**Tyrosol**

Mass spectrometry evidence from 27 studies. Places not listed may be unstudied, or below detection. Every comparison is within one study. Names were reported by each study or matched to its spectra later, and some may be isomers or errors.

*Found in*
  feces (Homo sapiens): 4 studies
  colon contents (Mus musculus): 2 studies
  cecal contents (Mus musculus): 2 studies
  cultured cells (Acinetobacter johnsonii): 1 study
  cultured cells (Acinetobacter radioresistens): 1 study
  inflorescence (Arabidopsis thaliana): 1 study
  leaf (Arabidopsis thaliana): 1 study
  root (Arabidopsis thaliana): 1 study
  blood plasma (Bos taurus): 1 study
  uterine fluid (Bos taurus): 1 study
  hemolymph (Cherax tenuimanus): 1 study
  fruit (Eriobotrya japonica): 1 study
  feces (Felis catus): 1 study
  saliva (Homo sapiens): 1 study
  urine (Homo sapiens): 1 study
  blood serum (Homo sapiens): 1 study
  liver (Macaca fascicularis): 1 study
  blood serum (Macaca fascicularis): 1 study
  hepatic portal vein serum (Macaca fascicularis): 1 study
  feces (Mus musculus): 1 study
  kidney (Mus musculus): 1 study
  cecum (Mus musculus): 1 study
  stomach contents (Mus musculus): 1 study
  proximal small intestine contents (Mus musculus): 1 study
  edible part (Olea europaea): 1 study
  cultured cells (Saccharomyces cerevisiae): 1 study
  feces (Sus scrofa): 1 study
  feces (Sus scrofa with Escherichia coli): 1 study
  feces (microbial community with Canis lupus familiaris): 1 study
  feces (microbial community with Homo sapiens): 1 study

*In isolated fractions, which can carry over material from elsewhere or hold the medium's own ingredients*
  cultured cells, culture medium (Acinetobacter johnsonii): 1 study
  cultured cells, culture medium (Acinetobacter radioresistens): 1 study

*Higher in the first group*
  Enterococcus faecalis conditioned medium vs uninoculated medium, in cell-free conditioned ZMB1 medium from Enterococcus faecalis Symbioflor cultures vs cell-free ZMB1 chemically defined bacterial culture medium: quantified only in E. faecalis (n=3)
  cows with metritis vs matched cows without metritis, on the day of metritis diagnosis, in uterine fluid of Holstein dairy cows: 5.7-fold (n=52)

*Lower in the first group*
  amoxicillin vs vehicle, in luminal contents of the colon of C57BL/6 mice: 1.8-fold (n=5)
  clindamycin with placebo (days 26-28) vs baseline, in feces of healthy adult domestic shorthair cats: 6-fold (n=8)
  clindamycin with placebo (end of 21-day treatment) vs baseline, in feces of healthy adult domestic shorthair research cats: 3-fold (n=4)
  last week before death vs more than 12 weeks before death, in urine of patients with lung cancer: 3-fold (n=26)